Transgelin (Tagln), Mus musculus (entries 1 to 171 of 342)

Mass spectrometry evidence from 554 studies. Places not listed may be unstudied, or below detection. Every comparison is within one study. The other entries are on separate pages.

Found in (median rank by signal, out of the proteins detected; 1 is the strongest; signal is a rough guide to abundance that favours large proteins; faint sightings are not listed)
large intestine  #4 of 7300 (1 study)
aortic root  #3 of 2400 (1 study)
circle of Willis  #6 of 4000 (1 study)
stomach  #9 of 7700 (3 studies, 3 to 12)
colon (Mus musculus with Citrobacter rodentium)  #8 of 4700 (1 study)
aorta  #6 of 2800 (6 studies, 3 to 8)
colon  #8 of 3300 (12 studies, middle half 7 to 12)
cecum  #9 of 4200 (1 study)
superior mesenteric artery  #7 of 2400 (1 study)
middle cerebral artery  #5 of 1100 (1 study)
prostate  #13 of 3100 (2 studies, 10 to 16)
small mesenteric artery  #10 of 1100 (1 study)
thoracic aorta  #20 of 4400 (2 studies, 8 to 33)
calvarial osteoblasts  #23 of 4800 (1 study)
ileum (Mus musculus with Schistosoma mansoni)  #12 of 1100 (1 study)
aortic arch  #17 of 1700 (3 studies, 8 to 20)
distal colon  #39 of 6000 (1 study)
cecal submucosal edema  #25 of 2100 (1 study)
ileum  #22 of 1600 (3 studies, 14 to 180)
cortical astrocytes  #38 of 3900 (2 studies, 18 to 58)
pericytes  #45 of 5000 (1 study)
granulosa cells  #42 of 3200 (1 study)
lung fibroblasts  #67 of 7100 (1 study)
seminal vesicle  #21 of 560 (1 study)
proximal colon  #74 of 5900 (1 study)
small intestine  #70 of 5200 (3 studies, 24 to 75)
carotid artery  #17 of 300 (1 study)
ovary  #84 of 6900 (2 studies, 82 to 87)
intestine  #80 of 6000 (4 studies, 21 to 1300)
embryonic fibroblasts  #82 of 5300 (24 studies, middle half 34 to 410)
CLU177 cells  #89 of 4100 (1 study)
pancreatic ductal adenocarcinoma xenograft (Homo sapiens with Mus musculus)  #77 of 2800 (1 study)
flexor digitorum brevis muscle  #62 of 1700 (1 study)
back skin dermis  #67 of 1900 (1 study)
sublingual gland  #110 of 3900 (1 study)
cardiac outflow tract  #150 of 6200 (1 study)
colon enterocytes  #81 of 1500 (1 study)
jejunum  #140 of 4500 (4 studies, 21 to 320)
intestinal epithelial cells  #180 of 7300 (1 study)
colonic mucus  #85 of 1500 (1 study)
forebrain  #190 of 7600 (1 study)
tenocytes  #180 of 6200 (1 study)
glomeruli  #230 of 9700 (1 study)
mammary xenograft tumor (Homo sapiens with Mus musculus)  #220 of 8100 (1 study)
spleen  #210 of 7500 (9 studies, middle half 150 to 230)
colon absorptive progenitor cells  #110 of 1600 (1 study)
lymph node fibroblastic reticular cells  #140 of 2800 (1 study)
gonadal adipose tissue  #220 of 6400 (1 study)
colon secretory progenitor cells  #100 of 1100 (1 study)
skin fibroblasts  #230 of 5400 (1 study)
lung  #240 of 5000 (21 studies, middle half 150 to 310)
cultured microglia  #280 of 7000 (1 study)
epididymal white adipose tissue  #270 of 4800 (5 studies, 55 to 310)
colon crypt stem cells  #160 of 1600 (1 study)
colon epithelium (Mus musculus with Citrobacter rodentium)  #340 of 6300 (1 study)
alveolar type 2 cells  #260 of 3700 (1 study)
peripheral nerve  #250 of 2900 (1 study)
subcutaneous adipose tissue  #390 of 6200 (2 studies, 290 to 480)
colon epithelial cells  #430 of 6800 (3 studies, 98 to 890)
sciatic nerve  #390 of 5500 (6 studies, 170 to 2200)
sperm  #340 of 4200 (3 studies, 240 to 900)
subcutaneous white adipose tissue  #420 of 6100 (3 studies, 150 to 1000)
abscess interface (Mus musculus with Staphylococcus aureus)  #260 of 2200 (1 study)
C2C12 myotubes  #330 of 3700 (4 studies, 79 to 1200)
kidney glomerulus  #540 of 8800 (1 study)
neuroblastoma tumor  #540 of 8200 (2 studies, 480 to 610)
amniotic fluid  #150 of 530 (1 study)
visceral adipose tissue  #520 of 6300 (2 studies, 140 to 900)
kidney (Mus musculus with Mouse kidney parvovirus)  #300 of 2100 (1 study)
brain endothelial cells  #370 of 3100 (7 studies, 130 to 2000)
muscle  #420 of 3500 (1 study)
tendon  #390 of 3000 (2 studies, 220 to 550)
ear dermis  #320 of 2000 (1 study)
submandibular gland  #450 of 3900 (1 study)
cortico-hippocampal neurons  #450 of 3800 (1 study)
left ventricle  #500 of 4600 (7 studies, 240 to 1300)
adipose tissue  #620 of 6500 (1 study)
diaphragm  #650 of 6100 (1 study)
muscle-tendon junction  #490 of 3400 (1 study)
soleus muscle  #550 of 4200 (7 studies, 320 to 800)
cardiac endothelial cells  #400 of 2100 (1 study)
gastruloids  #640 of 5500 (1 study)
testis  #650 of 5200 (9 studies, middle half 580 to 830)
heart  #520 of 3400 (34 studies, middle half 400 to 660)
right ventricle  #630 of 4800 (4 studies, 420 to 640)
TtT/GF cells  #410 of 2000 (1 study)
right atrium  #690 of 5500 (2 studies, 200 to 1200)
skin  #490 of 2700 (3 studies, 180 to 590)
podocytes  #710 of 5500 (2 studies, 480 to 930)
colon tuft cells  #280 of 830 (1 study)
lung tumor  #690 of 5000 (2 studies, 260 to 1100)
heart infarct border zone  #530 of 2900 (1 study)
cortical cultures (Mus musculus with Human alphaherpesvirus 1)  #640 of 4100 (1 study)
heart left ventricle  #510 of 2500 (8 studies, middle half 480 to 860)
kidney  #730 of 5100 (26 studies, middle half 570 to 900)
paw skin  #870 of 6900 (2 studies, 840 to 910)
skeletal muscle  #600 of 3300 (15 studies, middle half 440 to 740)
fibroblasts  #850 of 6400 (2 studies, 77 to 1600)
renal proximal tubule cells  #490 of 2000 (1 study)
brown adipose tissue  #670 of 3800 (12 studies, middle half 590 to 820)
midbrain  #790 of 5100 (1 study)
cortical cultures  #750 of 4200 (1 study)
NIH-3T3 cells  #810 of 4900 (5 studies, 120 to 1200)
pancreas  #620 of 2700 (5 studies, 82 to 1200)
left atrium  #890 of 5300 (2 studies, 320 to 1500)
rectus femoris muscle  #630 of 2700 (1 study)
gastrocnemius muscle  #700 of 3100 (6 studies, 400 to 770)
C2C12 myoblasts  #520 of 1700 (1 study)
glomerulus  #860 of 4200 (5 studies, 340 to 1200)
cochlea  #480 of 1300 (1 study)
intestinal juice  #260 of 370 (1 study)
kidney cortex  #560 of 1700 (2 studies, 490 to 620)
urine  #600 of 2000 (1 study)
thymus  #1200 of 7900 (2 studies, 780 to 1600)
MH22a cells  #1100 of 6300 (1 study)
synovial fluid  #630 of 2000 (1 study)
pulmonary artery smooth muscle cells  #700 of 2200 (1 study)
olfactory bulb  #940 of 3600 (3 studies, 620 to 1400)
quadriceps muscle  #880 of 3100 (3 studies, 550 to 900)
kidney abscess (Mus musculus with Staphylococcus aureus)  #730 of 2100 (1 study)
skeletal muscle endothelial cells  #460 of 810 (1 study)
frontal cortex  #1100 of 4200 (3 studies, 760 to 2100)
ventral mesencephalon  #640 of 1500 (1 study)
tibialis anterior muscle  #740 of 2000 (3 studies, 480 to 1600)
intestinal smooth muscle  #530 of 960 (1 study)
intestinal crypts  #1100 of 3800 (2 studies, 200 to 2000)
forepaw  #1100 of 3500 (1 study)
blood plasma  #700 of 1400 (3 studies, 540 to 1300)
cerebral microvessels  #910 of 2300 (1 study)
trachea  #690 of 1300 (1 study)
gonadal white adipose tissue  #640 of 1000 (1 study)
spinal cord  #1200 of 3500 (3 studies, 750 to 1600)
GT1-7 cells  #1200 of 3700 (1 study)
prefrontal cortex  #1500 of 5600 (4 studies, 820 to 2300)
back skin  #1200 of 3600 (1 study)
small intestine epithelium  #1400 of 4200 (2 studies, 1100 to 1700)
head  #1600 of 5800 (1 study)
cerebellum  #1600 of 5500 (7 studies, 670 to 4700)
cardiomyocytes  #1400 of 3900 (2 studies, 460 to 2300)
brain  #1600 of 5100 (33 studies, middle half 1400 to 2200)
cortex  #1700 of 5400 (2 studies, 1400 to 2000)
posterior presomitic mesoderm  #2000 of 7400 (1 study)
cortical neurons  #2100 of 7700 (2 studies, 810 to 3400)
medial prefrontal cortex  #1200 of 2400 (1 study)
dorsal root ganglion  #2100 of 7900 (3 studies, 670 to 2300)
triceps brachii muscle  #1100 of 2000 (1 study)
microglia  #1900 of 6000 (7 studies, 440 to 2500)
muscle stem cells  #1900 of 5900 (2 studies, 410 to 3400)
embryonic stem cells  #1800 of 4700 (10 studies, middle half 850 to 2100)
kidney tubules  #2100 of 6100 (2 studies, 2000 to 2100)
C2C12 cells  #2100 of 6100 (2 studies, 1100 to 3100)
lung neutrophils  #1700 of 3800 (1 study)
hippocampus  #1900 of 4500 (32 studies, middle half 1200 to 2300)
liver  #2100 of 5200 (68 studies, middle half 1500 to 2400)
astrocytes  #2400 of 6800 (2 studies, 380 to 4400)
anterior presomitic mesoderm  #2500 of 7500 (1 study)
primary myoblasts  #2100 of 5000 (2 studies, 1700 to 2500)
skeletal muscle fibers  #1200 of 1800 (1 study)
neural progenitor cells  #1900 of 4300 (2 studies, 620 to 3300)
cerebrospinal fluid  #1300 of 1900 (2 studies)
neural retina  #2200 of 5300 (1 study)
somites  #2600 of 7500 (1 study)
thalamus  #2900 of 8800 (1 study)
hippocampal graft (Homo sapiens with Mus musculus)  #2700 of 7600 (1 study)
embryo head  #2700 of 7400 (1 study)
striatum  #2400 of 5700 (7 studies, 1200 to 3100)
spinal cord neural stem cells  #2400 of 5400 (1 study)
cerebral cortex  #2600 of 6500 (10 studies, middle half 1800 to 2800)
hypothalamus  #2300 of 5000 (6 studies, 99 to 3000)
cortical GFP-negative cells  #2200 of 4700 (1 study)
pancreatic islets  #2800 of 7200 (4 studies, 1100 to 4800)